# Grifin (Grifin) in Mus musculus

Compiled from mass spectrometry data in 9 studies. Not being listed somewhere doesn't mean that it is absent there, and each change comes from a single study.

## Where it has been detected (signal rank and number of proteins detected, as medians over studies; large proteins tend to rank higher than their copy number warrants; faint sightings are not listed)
lens fiber cells | no. 130 of 2300 (1 study)
lens | no. 430 of 3100 (2 studies, 420 to 440)
cornea (Mus musculus with Homo sapiens) | no. 540 of 830 (1 study)
retina | no. 1300 of 3800 (4 studies, 390 to 2100)

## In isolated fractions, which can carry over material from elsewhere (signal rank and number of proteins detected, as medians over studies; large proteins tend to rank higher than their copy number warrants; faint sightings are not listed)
lens, membranes | no. 50 of 330 (1 study)

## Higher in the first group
whole lenses of postnatal day 1 C57BL/6J mice vs whole lenses of embryonic day 15.5 C57BL/6J mice | postnatal day 1 vs embryonic day 15.5, wild type | 2.3-fold (n=3)
whole lenses of postnatal day 30 C57BL/6J mice vs whole lenses of postnatal day 1 C57BL/6J mice | postnatal day 30 vs postnatal day 1, wild type | 5.5-fold (n=3)